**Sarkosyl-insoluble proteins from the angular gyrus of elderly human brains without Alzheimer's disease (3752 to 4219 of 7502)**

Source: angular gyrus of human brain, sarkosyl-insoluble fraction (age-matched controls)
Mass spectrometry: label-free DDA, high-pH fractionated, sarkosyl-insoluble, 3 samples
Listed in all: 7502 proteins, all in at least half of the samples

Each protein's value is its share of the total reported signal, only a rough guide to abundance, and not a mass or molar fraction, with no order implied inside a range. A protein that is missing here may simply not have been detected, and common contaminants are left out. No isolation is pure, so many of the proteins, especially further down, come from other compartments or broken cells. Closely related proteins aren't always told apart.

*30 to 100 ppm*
A1BG Alpha-1B-glycoprotein [P04217]
ABCA5 Cholesterol transporter ABCA5 [Q8WWZ7]
ABCB10 ATP-binding cassette sub-family B member 10, mitochondrial [Q9NRK6]
ABCD2 ATP-binding cassette sub-family D member 2 [Q9UBJ2]
ABRAXAS2 BRISC complex subunit Abraxas 2 [Q15018]
ABTB3 Ankyrin repeat- and BTB/POZ domain-containing protein 3 [A6QL63]
ACAD11 Acyl-CoA dehydrogenase family member 11 [Q709F0]
ACAP1 Arf-GAP with coiled-coil, ANK repeat and PH domain-containing protein 1 [Q15027]
ACOT1 Acyl-coenzyme A thioesterase 1 [Q86TX2]
ACTR5 Actin-related protein 5 [Q9H9F9]
ADCYAP1R1 Pituitary adenylate cyclase-activating polypeptide type I receptor [P41586]
ADGRA1 Adhesion G protein-coupled receptor A1 [Q86SQ6]
ADH1B All-trans-retinol dehydrogenase [NAD(+)] ADH1B [P00325]
ADK Adenosine kinase [P55263]
ADO 2-aminoethanethiol dioxygenase [Q96SZ5]
AKT2 RAC-beta serine/threonine-protein kinase [P31751]
AMOT Angiomotin [Q4VCS5]
ANKRD18A Ankyrin repeat domain-containing protein 18A [Q8IVF6]
ANKRD34A Ankyrin repeat domain-containing protein 34A [Q69YU3]
ANKRD44 Serine/threonine-protein phosphatase 6 regulatory ankyrin repeat subunit B [Q8N8A2]
ANKS1A Ankyrin repeat and SAM domain-containing protein 1A [Q92625]
ANO8 Anoctamin-8 [Q9HCE9]
ANP32E Acidic leucine-rich nuclear phosphoprotein 32 family member E [Q9BTT0]
APCS Serum amyloid P-component [P02743]
APEX1 DNA repair nuclease/redox regulator APEX1 [P27695]
API5 Apoptosis inhibitor 5 [Q9BZZ5]
APOA4 Apolipoprotein A-IV [P06727]
APOL5 Apolipoprotein L5 [Q9BWW9]
APOO MICOS complex subunit MIC26 [Q9BUR5]
APRT Adenine phosphoribosyltransferase [P07741]
ARFIP2 Arfaptin-2 [P53365]
ARHGEF10 Rho guanine nucleotide exchange factor 10 [O15013]
ARHGEF10L Rho guanine nucleotide exchange factor 10-like protein [Q9HCE6]
ARHGEF4 Rho guanine nucleotide exchange factor 4 [Q9NR80]
ASB1 Ankyrin repeat and SOCS box protein 1 [Q9Y576]
ATP11A Phospholipid-transporting ATPase IH [P98196]
ATP1A4 Sodium/potassium-transporting ATPase subunit alpha-4 [Q13733]
ATP4A Potassium-transporting ATPase alpha chain 1 [P20648]
B3GAT3 Galactosylgalactosylxylosylprotein 3-beta-glucuronosyltransferase 3 [O94766]
B4GAT1 Beta-1,4-glucuronyltransferase 1 [O43505]
B9D2 B9 domain-containing protein 2 [Q9BPU9]
BAG3 BAG family molecular chaperone regulator 3 [O95817]
BCAR1 Breast cancer anti-estrogen resistance protein 1 [P56945]
BCKDK Branched-chain alpha-ketoacid dehydrogenase kinase [O14874]
BCL2L2 Bcl-2-like protein 2 [Q92843]
BIRC6 Dual E2 ubiquitin-conjugating enzyme/E3 ubiquitin-protein ligase BIRC6 [Q9NR09]
BLTP2 Bridge-like lipid transfer protein family member 2 [Q14667]
BRCC3 Lys-63-specific deubiquitinase BRCC36 [P46736]
C1QL3 Complement C1q-like protein 3 [Q5VWW1]
C6orf136 Uncharacterized protein C6orf136 [Q5SQH8]
CA11 Carbonic anhydrase-related protein 11 [O75493]
CAB39 Calcium-binding protein 39 [Q9Y376]
CABLES2 CDK5 and ABL1 enzyme substrate 2 [Q9BTV7]
CALM1 Calmodulin-1 [P0DP23]
CAPN7 Calpain-7 [Q9Y6W3]
CARMIL1 F-actin-uncapping protein LRRC16A [Q5VZK9]
CARS2 Probable cysteine--tRNA ligase, mitochondrial [Q9HA77]
CASTOR2 Cytosolic arginine sensor for mTORC1 subunit 2 [A6NHX0]
CCDC91 Coiled-coil domain-containing protein 91 [Q7Z6B0]
CCS Copper chaperone for superoxide dismutase [O14618]
CCZ1B Vacuolar fusion protein CCZ1 homolog B [P86790]
CD109 CD109 antigen [Q6YHK3]
CD44 CD44 antigen [P16070]
CD5L CD5 antigen-like [O43866]
CDC73 Parafibromin [Q6P1J9]
CDS1 Phosphatidate cytidylyltransferase 1 [Q92903]
CDV3 Protein CDV3 homolog [Q9UKY7]
CERS1 Ceramide synthase 1 [P27544]
CHADL Chondroadherin-like protein [Q6NUI6]
CHD8 Chromodomain-helicase-DNA-binding protein 8 [Q9HCK8]
CHM Rab proteins geranylgeranyltransferase component A 1 [P24386]
CHTOP Chromatin target of PRMT1 protein [Q9Y3Y2]
CLCN3 H(+)/Cl(-) exchange transporter 3 [P51790]
CLTA Clathrin light chain A [P09496]
CNNM4 Metal transporter CNNM4 [Q6P4Q7]
CNOT1 CCR4-NOT transcription complex subunit 1 [A5YKK6]
COCH Cochlin [O43405]
COL25A1 Collagen alpha-1(XXV) chain [Q9BXS0]
COPS5 COP9 signalosome complex subunit 5 [Q92905]
COQ10A Coenzyme Q-binding protein COQ10 homolog A, mitochondrial [Q96MF6]
COQ5 2-methoxy-6-polyprenyl-1,4-benzoquinol methylase, mitochondrial [Q5HYK3]
CORO6 Coronin-6 [Q6QEF8]
CPLX1 Complexin-1 [O14810]
CPSF6 Cleavage and polyadenylation specificity factor subunit 6 [Q16630]
CPT1C Palmitoyl thioesterase CPT1C [Q8TCG5]
CROT Peroxisomal carnitine O-octanoyltransferase [Q9UKG9]
CSNK1G3 Casein kinase I isoform gamma-3 [Q9Y6M4]
CUTC Copper homeostasis protein cutC homolog [Q9NTM9]
CYBB NADPH oxidase 2 [P04839]
DBI Acyl-CoA-binding protein [P07108]
DCK Deoxycytidine kinase [P27707]
DCN Decorin [P07585]
DDX24 ATP-dependent RNA helicase DDX24 [Q9GZR7]
DDX3X ATP-dependent RNA helicase DDX3X [O00571]
DEF8 Differentially expressed in FDCP 8 homolog [Q6ZN54]
DENND1A DENN domain-containing protein 1A [Q8TEH3]
DERL1 Derlin-1 [Q9BUN8]
DGCR2 Integral membrane protein DGCR2/IDD [P98153]
DHODH Dihydroorotate dehydrogenase (quinone), mitochondrial [Q02127]
DIXDC1 Dixin [Q155Q3]
DNAH11 Dynein axonemal heavy chain 11 [Q96DT5]
DSTYK Dual serine/threonine and tyrosine protein kinase [Q6XUX3]
DUSP22 Dual specificity protein phosphatase 22 [Q9NRW4]
DUSP23 Dual specificity protein phosphatase 23 [Q9BVJ7]
DUSP26 Dual specificity protein phosphatase 26 [Q9BV47]
ECHDC2 Enoyl-CoA hydratase domain-containing protein 2, mitochondrial [Q86YB7]
EFL1 Elongation factor-like GTPase 1 [Q7Z2Z2]
EFNB3 Ephrin-B3 [Q15768]
EGFL7 Epidermal growth factor-like protein 7 [Q9UHF1]
EGLN1 Egl nine homolog 1 [Q9GZT9]
EIF1AX Eukaryotic translation initiation factor 1A, X-chromosomal [P47813]
EIF2AK4 eIF-2-alpha kinase GCN2 [Q9P2K8]
EIF2S1 Eukaryotic translation initiation factor 2 subunit 1 [P05198]
EIF2S2 Eukaryotic translation initiation factor 2 subunit 2 [P20042]
EIF3G Eukaryotic translation initiation factor 3 subunit G [O75821]
EIF3K Eukaryotic translation initiation factor 3 subunit K [Q9UBQ5]
EIF4A3 Eukaryotic initiation factor 4A-III [P38919]
EIF5A Eukaryotic translation initiation factor 5A-1 [P63241]
ELANE Neutrophil elastase [P08246]
EML2 Echinoderm microtubule-associated protein-like 2 [O95834]
EMSY BRCA2-interacting transcriptional repressor EMSY [Q7Z589]
ENDOG Endonuclease G, mitochondrial [Q14249]
ENTPD3 Ectonucleoside triphosphate diphosphohydrolase 3 [O75355]
EPB41 Protein 4.1 [P11171]
EPG5 Ectopic P granules protein 5 homolog [Q9HCE0]
EPS15 Epidermal growth factor receptor substrate 15 [P42566]
ERH Enhancer of rudimentary homolog [P84090]
ERLEC1 Endoplasmic reticulum lectin 1 [Q96DZ1]
EXOC1 Exocyst complex component 1 [Q9NV70]
EZR Ezrin [P15311]
FAHD2A Oxaloacetate tautomerase FAHD2A, mitochondrial [Q96GK7]
FAM168A Protein FAM168A [Q92567]
FAM3C Protein FAM3C [Q92520]
FAM50A Protein FAM50A [Q14320]
FAM98A Protein FAM98A [Q8NCA5]
FBLN1 Fibulin-1 [P23142]
FBXO27 F-box only protein 27 [Q8NI29]
FGF1 Fibroblast growth factor 1 [P05230]
FHIP1B FHF complex subunit HOOK-interacting protein 1B [Q8N612]
FKBP15 FK506-binding protein 15 [Q5T1M5]
FMR1 Fragile X messenger ribonucleoprotein 1 [Q06787]
FOLR2 Folate receptor beta [P14207]
FOXK1 Forkhead box protein K1 [P85037]
GAB2 GRB2-associated-binding protein 2 [Q9UQC2]
GABRG1 Gamma-aminobutyric acid receptor subunit gamma-1 [Q8N1C3]
GADD45GIP1 Large ribosomal subunit protein mL64 [Q8TAE8]
GALC Galactocerebrosidase [P54803]
GAP43 Neuromodulin [P17677]
GATB Glutamyl-tRNA(Gln) amidotransferase subunit B, mitochondrial [O75879]
GATD1 Glutamine amidotransferase-like class 1 domain-containing protein 1 [Q8NB37]
GCAT 2-amino-3-ketobutyrate coenzyme A ligase, mitochondrial [O75600]
GET1 Guided entry of tail-anchored proteins factor 1 [O00258]
GFOD1 Glucose-fructose oxidoreductase domain-containing protein 1 [Q9NXC2]
GJB6 Gap junction beta-6 protein [O95452]
GLUD2 Glutamate dehydrogenase 2, mitochondrial [P49448]
GNG7 Guanine nucleotide-binding protein G(I)/G(S)/G(O) subunit gamma-7 [O60262]
GOLGA2 Golgin subfamily A member 2 [Q08379]
GOLGA4 Golgin subfamily A member 4 [Q13439]
GPR89A Golgi pH regulator A [B7ZAQ6]
GRIP2 Glutamate receptor-interacting protein 2 [Q9C0E4]
GSTZ1 Maleylacetoacetate isomerase [O43708]
GTPBP10 GTP-binding protein 10 [A4D1E9]
GTPBP4 GTP-binding protein 4 [Q9BZE4]
H2BC5 Histone H2B type 1-D [P58876]
HABP4 Intracellular hyaluronan-binding protein 4 [Q5JVS0]
HARS2 Histidine--tRNA ligase, mitochondrial [P49590]
HELZ Probable helicase with zinc finger domain [P42694]
HIF1AN Hypoxia-inducible factor 1-alpha inhibitor [Q9NWT6]
HLA-DRA HLA class II histocompatibility antigen, DR alpha chain [P01903]
HLTF Helicase-like transcription factor [Q14527]
HOMER2 Homer protein homolog 2 [Q9NSB8]
HSPA6 Heat shock 70 kDa protein 6 [P17066]
HTATIP2 Protein HTATIP2 [Q9BUP3]
ICAM1 Intercellular adhesion molecule 1 [P05362]
IER3IP1 Immediate early response 3-interacting protein 1 [Q9Y5U9]
IGHA2 Immunoglobulin heavy constant alpha 2 [P01877]
IGLC2 Immunoglobulin lambda constant 2 [P0DOY2]
IGLV1-47 Immunoglobulin lambda variable 1-47 [P01700]
IK Protein Red [Q13123]
IL6ST Interleukin-6 receptor subunit beta [P40189]
ILDR2 Immunoglobulin-like domain-containing receptor 2 [Q71H61]
ILKAP Integrin-linked kinase-associated serine/threonine phosphatase 2C [Q9H0C8]
INPP4B Inositol polyphosphate 4-phosphatase type II [O15327]
INPP5K Inositol polyphosphate 5-phosphatase K [Q9BT40]
IP6K1 Inositol hexakisphosphate kinase 1 [Q92551]
IPO9 Importin-9 [Q96P70]
IRF2BP1 Interferon regulatory factor 2-binding protein 1 [Q8IU81]
IRGQ Immunity-related GTPase family Q protein [Q8WZA9]
ISLR2 Immunoglobulin superfamily containing leucine-rich repeat protein 2 [Q6UXK2]
ISOC1 Isochorismatase domain-containing protein 1 [Q96CN7]
IST1 IST1 homolog [P53990]
ITPR2 Inositol 1,4,5-trisphosphate-gated calcium channel ITPR2 [Q14571]
JPH3 Junctophilin-3 [Q8WXH2]
KCNA2 Potassium voltage-gated channel subfamily A member 2 [P16389]
KCNA4 Potassium voltage-gated channel subfamily A member 4 [P22459]
KCNAB1 Voltage-gated potassium channel subunit beta-1 [Q14722]
KCNQ5 Potassium voltage-gated channel subfamily KQT member 5 [Q9NR82]
KCNT1 Potassium channel subfamily T member 1 [Q5JUK3]
KDSR 3-ketodihydrosphingosine reductase [Q06136]
KIAA1191 Putative monooxygenase p33MONOX [Q96A73]
KIDINS220 Kinase D-interacting substrate of 220 kDa [Q9ULH0]
KIF13B Kinesin-like protein KIF13B [Q9NQT8]
KIF21B Kinesin-like protein KIF21B [O75037]
KIFC2 Kinesin-like protein KIFC2 [Q96AC6]
KLHL11 Kelch-like protein 11 [Q9NVR0]
L1TD1 LINE-1 type transposase domain-containing protein 1 [Q5T7N2]
LAMC3 Laminin subunit gamma-3 [Q9Y6N6]
LDB3 LIM domain-binding protein 3 [O75112]
LIG3 DNA ligase 3 [P49916]
LMBRD2 G-protein coupled receptor-associated protein LMBRD2 [Q68DH5]
LMF2 Lipase maturation factor 2 [Q9BU23]
LRRK1 Leucine-rich repeat serine/threonine-protein kinase 1 [Q38SD2]
LSG1 Large subunit GTPase 1 homolog [Q9H089]
LSM14A Protein LSM14 homolog A [Q8ND56]
LYSMD2 LysM and putative peptidoglycan-binding domain-containing protein 2 [Q8IV50]
MAP3K6 Mitogen-activated protein kinase kinase kinase 6 [O95382]
MAP7 Ensconsin [Q14244]
MARCHF5 E3 ubiquitin-protein ligase MARCHF5 [Q9NX47]
MDGA2 MAM domain-containing glycosylphosphatidylinositol anchor protein 2 [Q7Z553]
MEIOC Meiosis-specific coiled-coil domain-containing protein MEIOC [A2RUB1]
MEN1 Menin [O00255]
MEST Mesoderm-specific transcript homolog protein [Q5EB52]
MET Hepatocyte growth factor receptor [P08581]
MICALL1 MICAL-like protein 1 [Q8N3F8]
MICOS13 MICOS complex subunit MIC13 [Q5XKP0]
MINDY1 Ubiquitin carboxyl-terminal hydrolase MINDY-1 [Q8N5J2]
MORC2 ATPase MORC2 [Q9Y6X9]
MORC3 MORC family CW-type zinc finger protein 3 [Q14149]
MRPL1 Large ribosomal subunit protein uL1m [Q9BYD6]
MRPL16 Large ribosomal subunit protein uL16m [Q9NX20]
MRPL24 Large ribosomal subunit protein uL24m [Q96A35]
MRPL47 Large ribosomal subunit protein uL29m [Q9HD33]
MRPS17 Small ribosomal subunit protein uS17m [Q9Y2R5]
MRPS27 Small ribosomal subunit protein mS27 [Q92552]
MRPS5 Small ribosomal subunit protein uS5m [P82675]
MRTFA Myocardin-related transcription factor A [Q969V6]
MSH6 DNA mismatch repair protein Msh6 [P52701]
MT-CO3 Cytochrome c oxidase subunit 3 [P00414]
MTERF4 Transcription termination factor 4, mitochondrial [Q7Z6M4]
MTMR12 Myotubularin-related protein 12 [Q9C0I1]
MVK Mevalonate kinase [Q03426]
MX1 Interferon-induced GTP-binding protein Mx1 [P20591]
MYDGF Myeloid-derived growth factor [Q969H8]
MYH16 Putative uncharacterized protein MYH16 [Q9H6N6]
MYL12B Myosin regulatory light chain 12B [O14950]
MYL9 Myosin regulatory light polypeptide 9 [P24844]
MYO10 Unconventional myosin-X [Q9HD67]
MYO1G Unconventional myosin-Ig [B0I1T2]
NAA30 N-alpha-acetyltransferase 30 [Q147X3]
NAA50 N-alpha-acetyltransferase 50 [Q9GZZ1]
NAT14 Probable N-acetyltransferase 14 [Q8WUY8]
NAT8L N-acetylaspartate synthetase [Q8N9F0]
NCOA4 Nuclear receptor coactivator 4 [Q13772]
NDUFAB1 Acyl carrier protein, mitochondrial [O14561]
NDUFB1 NADH dehydrogenase [ubiquinone] 1 beta subcomplex subunit 1 [O75438]
NEU4 Sialidase-4 [Q8WWR8]
NF2 Merlin [P35240]
NFATC1 Nuclear factor of activated T-cells, cytoplasmic 1 [O95644]
NHSL2 NHS-like protein 2 [Q5HYW2]
NIN Ninein [Q8N4C6]
NLRX1 NLR family member X1 [Q86UT6]
NMD3 60S ribosomal export protein NMD3 [Q96D46]
NMNAT1 Nicotinamide/nicotinic acid mononucleotide adenylyltransferase 1 [Q9HAN9]
NOA1 Nitric oxide-associated protein 1 [Q8NC60]
NOS1AP Carboxyl-terminal PDZ ligand of neuronal nitric oxide synthase protein [O75052]
NPTX2 Neuronal pentraxin-2 [P47972]
NPTXR Neuronal pentraxin receptor [O95502]
NQO2 Ribosyldihydronicotinamide dehydrogenase [quinone] [P16083]
NRBP1 Nuclear receptor-binding protein [Q9UHY1]
NSMF NMDA receptor synaptonuclear signaling and neuronal migration factor [Q6X4W1]
NT5DC2 5'-nucleotidase domain-containing protein 2 [Q9H857]
NUFIP2 FMR1-interacting protein NUFIP2 [Q7Z417]
NUP133 Nuclear pore complex protein Nup133 [Q8WUM0]
NXPE1 NXPE family member 1 [Q8N323]
OBSL1 Obscurin-like protein 1 [O75147]
OGFRL1 Opioid growth factor receptor-like protein 1 [Q5TC84]
OSBPL9 Oxysterol-binding protein-related protein 9 [Q96SU4]
OTUD1 OTU domain-containing protein 1 [Q5VV17]
OTUD6B Deubiquitinase OTUD6B [Q8N6M0]
OTUD7B OTU domain-containing protein 7B [Q6GQQ9]
OXSR1 Serine/threonine-protein kinase OSR1 [O95747]
PAK3 Serine/threonine-protein kinase PAK 3 [O75914]
PARD3 Partitioning defective 3 homolog [Q8TEW0]
PARP14 Protein mono-ADP-ribosyltransferase PARP14 [Q460N5]
PCBP4 Poly(rC)-binding protein 4 [P57723]
PCNX1 Pecanex-like protein 1 [Q96RV3]
PCSK6 Proprotein convertase subtilisin/kexin type 6 [P29122]
PDCD10 Programmed cell death protein 10 [Q9BUL8]
PDE4B 3',5'-cyclic-AMP phosphodiesterase 4B [Q07343]
PDE4DIP Myomegalin [Q5VU43]
PDE8B High affinity cAMP-specific and IBMX-insensitive 3',5'-cyclic phosphodiesterase 8B [O95263]
PDXDC1 Pyridoxal-dependent decarboxylase domain-containing protein 1 [Q6P996]
PECR Peroxisomal trans-2-enoyl-CoA reductase [Q9BY49]
PHPT1 14 kDa phosphohistidine phosphatase [Q9NRX4]
PHYHD1 Phytanoyl-CoA dioxygenase domain-containing protein 1 [Q5SRE7]
PIGK GPI-anchor transamidase [Q92643]
PIK3R2 Phosphatidylinositol 3-kinase regulatory subunit beta [O00459]
PIPOX Peroxisomal sarcosine oxidase [Q9P0Z9]
PLEKHG3 Pleckstrin homology domain-containing family G member 3 [A1L390]
PLG Plasminogen [P00747]
PLOD1 Procollagen-lysine,2-oxoglutarate 5-dioxygenase 1 [Q02809]
PLXNA3 Plexin-A3 [P51805]
PNKD Probable thioesterase PNKD [Q8N490]
PNPO Pyridoxine-5'-phosphate oxidase [Q9NVS9]
POLDIP3 Polymerase delta-interacting protein 3 [Q9BY77]
POLR2E DNA-directed RNA polymerases I, II, and III subunit RPABC1 [P19388]
PPA1 Inorganic pyrophosphatase [Q15181]
PPFIBP1 Liprin-beta-1 [Q86W92]
PPIH Peptidyl-prolyl cis-trans isomerase H [O43447]
PPM1A Protein phosphatase 1A [P35813]
PPM1J Protein phosphatase 1J [Q5JR12]
PPM1K Protein phosphatase Mn(2+)-dependent 1K [Q8N3J5]
PPM1L Protein phosphatase 1L [Q5SGD2]
PPP1R13B Apoptosis-stimulating of p53 protein 1 [Q96KQ4]
PPP4R4 Serine/threonine-protein phosphatase 4 regulatory subunit 4 [Q6NUP7]
PRAF2 PRA1 family protein 2 [O60831]
PRDM2 PR domain zinc finger protein 2 [Q13029]
PRICKLE1 Prickle-like protein 1 [Q96MT3]
PROS1 Vitamin K-dependent protein S [P07225]
PRPF3 U4/U6 small nuclear ribonucleoprotein Prp3 [O43395]
PRPSAP2 Phosphoribosyl pyrophosphate synthase-associated protein 2 [O60256]
PSMD8 26S proteasome non-ATPase regulatory subunit 8 [P48556]
PTCD3 Small ribosomal subunit protein mS39 [Q96EY7]
PTPN1 Tyrosine-protein phosphatase non-receptor type 1 [P18031]
PTPRR Receptor-type tyrosine-protein phosphatase R [Q15256]
Q6ZSR9 Uncharacterized protein FLJ45252
RAB4A Ras-related protein Rab-4A [P20338]
RABIF Guanine nucleotide exchange factor MSS4 [P47224]
RANBP6 Ran-binding protein 6 [O60518]
RAP1B Ras-related protein Rap-1b [P61224]
RASIP1 Ras-interacting protein 1 [Q5U651]
RBM10 RNA-binding protein 10 [P98175]
RBM4B RNA-binding protein 4B [Q9BQ04]
RBP1 Retinol-binding protein 1 [P09455]
RCC2 Protein RCC2 [Q9P258]
RETREG1 Reticulophagy regulator 1 [Q9H6L5]
RGL1 Ral guanine nucleotide dissociation stimulator-like 1 [Q9NZL6]
RHOBTB3 Rho-related BTB domain-containing protein 3 [O94955]
RHOC Rho-related GTP-binding protein RhoC [P08134]
RIGI Antiviral innate immune response receptor RIG-I [O95786]
RIPOR2 Rho family-interacting cell polarization regulator 2 [Q9Y4F9]
RNF170 E3 ubiquitin-protein ligase RNF170 [Q96K19]
RNF41 E3 ubiquitin-protein ligase NRDP1 [Q9H4P4]
RNGTT mRNA-capping enzyme [O60942]
RNPS1 RNA-binding protein with serine-rich domain 1 [Q15287]
RPL11 Large ribosomal subunit protein uL5 [P62913]
RPL14 Large ribosomal subunit protein eL14 [P50914]
RPN2 Dolichyl-diphosphooligosaccharide--protein glycosyltransferase subunit 2 [P04844]
RPRD1A Regulation of nuclear pre-mRNA domain-containing protein 1A [Q96P16]
RPRD2 Regulation of nuclear pre-mRNA domain-containing protein 2 [Q5VT52]
RPS23 Small ribosomal subunit protein uS12 [P62266]
RRAS2 Ras-related protein R-Ras2 [P62070]
RTN4IP1 NAD(P)H oxidoreductase RTN4IP1, mitochondrial [Q8WWV3]
S100A8 Protein S100-A8 [P05109]
S1PR1 Sphingosine 1-phosphate receptor 1 [P21453]
SAE1 SUMO-activating enzyme subunit 1 [Q9UBE0]
SCIN Scinderin [Q9Y6U3]
SDF2 Stromal cell-derived factor 2 [Q99470]
SEC23IP SEC23-interacting protein [Q9Y6Y8]
SEMA3B Semaphorin-3B [Q13214]
SERPINI1 Neuroserpin [Q99574]
SETX Probable helicase senataxin [Q7Z333]
SFXN5 Sideroflexin-5 [Q8TD22]
SGCD Delta-sarcoglycan [Q92629]
SH2B1 SH2B adapter protein 1 [Q9NRF2]
SH3BGRL Adapter SH3BGRL [O75368]
SIRPB1 Signal-regulatory protein beta-1 isoform 3 [Q5TFQ8]
SLC12A6 Solute carrier family 12 member 6 [Q9UHW9]
SLC25A14 Brain mitochondrial carrier protein 1 [O95258]
SLC25A26 Mitochondrial S-adenosylmethionine carrier protein [Q70HW3]
SLC25A46 Mitochondrial outer membrane protein SLC25A46 [Q96AG3]
SLC2A13 Proton myo-inositol cotransporter [Q96QE2]
SLC35B2 Adenosine 3'-phospho 5'-phosphosulfate transporter 1 [Q8TB61]
SLC43A2 Large neutral amino acids transporter small subunit 4 [Q8N370]
SLC4A3 Anion exchange protein 3 [P48751]
SLC5A6 Sodium-dependent multivitamin transporter [Q9Y289]
SLIT2 Slit homolog 2 protein [O94813]
SLITRK1 SLIT and NTRK-like protein 1 [Q96PX8]
SLITRK3 SLIT and NTRK-like protein 3 [O94933]
SMAD3 Mothers against decapentaplegic homolog 3 [P84022]
SMARCA5 SWI/SNF-related matrix-associated actin-dependent regulator of chromatin subfamily A member 5 [O60264]
SMG9 Nonsense-mediated mRNA decay factor SMG9 [Q9H0W8]
SMTN Smoothelin [P53814]
SNAP29 Synaptosomal-associated protein 29 [O95721]
SNRNP40 U5 small nuclear ribonucleoprotein 40 kDa protein [Q96DI7]
SNX32 Sorting nexin-32 [Q86XE0]
SPRYD3 SPRY domain-containing protein 3 [Q8NCJ5]
SPRYD4 SPRY domain-containing protein 4 [Q8WW59]
SRP72 Signal recognition particle subunit SRP72 [O76094]
SRSF2 Serine/arginine-rich splicing factor 2 [Q01130]
SRSF5 Serine/arginine-rich splicing factor 5 [Q13243]
SRSF9 Serine/arginine-rich splicing factor 9 [Q13242]
ST8SIA3 Alpha-N-acetylneuraminate alpha-2,8-sialyltransferase ST8SIA3 [O43173]
STAU1 Double-stranded RNA-binding protein Staufen homolog 1 [O95793]
STIM2 Stromal interaction molecule 2 [Q9P246]
STK11 Serine/threonine-protein kinase STK11 [Q15831]
STX18 Syntaxin-18 [Q9P2W9]
STX5 Syntaxin-5 [Q13190]
SULT1A1 Sulfotransferase 1A1 [P50225]
SUPT5H Transcription elongation factor SPT5 [O00267]
SUPT6H Transcription elongation factor SPT6 [Q7KZ85]
SURF4 Surfeit locus protein 4 [O15260]
SUSD2 Sushi domain-containing protein 2 [Q9UGT4]
SVOPL Putative transporter SVOPL [Q8N434]
SYNJ2 Synaptojanin-2 [O15056]
TAF15 TATA-binding protein-associated factor 2N [Q92804]
TAGLN2 Transgelin-2 [P37802]
TAMALIN Protein TAMALIN [Q7Z6J2]
TAOK3 Serine/threonine-protein kinase TAO3 [Q9H2K8]
TAPBP Tapasin [O15533]
TBCB Tubulin-folding cofactor B [Q99426]
TBCK TBC domain-containing protein kinase-like protein [Q8TEA7]
TEP1 Telomerase protein component 1 [Q99973]
TFG Protein TFG [Q92734]
THOC3 THO complex subunit 3 [Q96J01]
TIAM2 Rho guanine nucleotide exchange factor TIAM2 [Q8IVF5]
TK2 Thymidine kinase 2, mitochondrial [O00142]
TM7SF2 Delta(14)-sterol reductase TM7SF2 [O76062]
TMED4 Transmembrane emp24 domain-containing protein 4 [Q7Z7H5]
TMED7 Transmembrane emp24 domain-containing protein 7 [Q9Y3B3]
TMEM151B Transmembrane protein 151B [Q8IW70]
TMEM177 Transmembrane protein 177 [Q53S58]
TOM1 Target of Myb1 membrane trafficking protein [O60784]
TOP1 DNA topoisomerase 1 [P11387]
TP53RK EKC/KEOPS complex subunit TP53RK [Q96S44]
TPD52L1 Tumor protein D53 [Q16890]
TPM1 Tropomyosin alpha-1 chain [P09493]
TPM3 Tropomyosin alpha-3 chain [P06753]
TRAPPC1 Trafficking protein particle complex subunit 1 [Q9Y5R8]
TRIM56 E3 ubiquitin-protein ligase TRIM56 [Q9BRZ2]
TRIP4 Activating signal cointegrator 1 [Q15650]
TRIP6 Thyroid receptor-interacting protein 6 [Q15654]
TSPYL1 Testis-specific Y-encoded-like protein 1 [Q9H0U9]
TTYH3 Protein tweety homolog 3 [Q9C0H2]
TUBB8 Tubulin beta-8 chain [Q3ZCM7]
TXNDC2 Thioredoxin domain-containing protein 2 [Q86VQ3]
TYRO3 Tyrosine-protein kinase receptor TYRO3 [Q06418]
U2AF2 Splicing factor U2AF 65 kDa subunit [P26368]
UCHL3 Ubiquitin carboxyl-terminal hydrolase isozyme L3 [P15374]
UFC1 Ubiquitin-fold modifier-conjugating enzyme 1 [Q9Y3C8]
UFM1 Ubiquitin-fold modifier 1 [P61960]
UGGT2 UDP-glucose:glycoprotein glucosyltransferase 2 [Q9NYU1]
ULK3 Serine/threonine-protein kinase ULK3 [Q6PHR2]
UNC119B Protein unc-119 homolog B [A6NIH7]
USP35 Ubiquitin carboxyl-terminal hydrolase 35 [Q9P2H5]
USP54 Ubiquitin carboxyl-terminal hydrolase 54 [Q70EL1]
VBP1 Prefoldin subunit 3 [P61758]
VPS26C Vacuolar protein sorting-associated protein 26C [O14972]
VPS28 Vacuolar protein sorting-associated protein 28 homolog [Q9UK41]
VPS50 Syndetin [Q96JG6]
VRK3 Serine/threonine-protein kinase VRK3 [Q8IV63]
WDR26 WD repeat-containing protein 26 [Q9H7D7]
WDR45B WD repeat domain phosphoinositide-interacting protein 3 [Q5MNZ6]
WDR5 WD repeat-containing protein 5 [P61964]
WWC3 Protein WWC3 [Q9ULE0]
YJU2 Splicing factor YJU2 [Q9BW85]
YRDC Threonylcarbamoyl-AMP synthase [Q86U90]
YTHDC1 YTH domain-containing protein 1 [Q96MU7]
YTHDF2 YTH domain-containing family protein 2 [Q9Y5A9]
ZBTB16 Zinc finger and BTB domain-containing protein 16 [Q05516]
ZDHHC9 Palmitoyltransferase ZDHHC9 [Q9Y397]
ZFYVE21 Zinc finger FYVE domain-containing protein 21 [Q9BQ24]
ZNF24 Zinc finger protein 24 [P17028]
ZNF598 E3 ubiquitin-protein ligase ZNF598 [Q86UK7]
ZNF608 Zinc finger protein 608 [Q9ULD9]
ZNF622 Cytoplasmic 60S subunit biogenesis factor ZNF622 [Q969S3]
ZNF687 Zinc finger protein 687 [Q8N1G0]
ZZEF1 Zinc finger ZZ-type and EF-hand domain-containing protein 1 [O43149]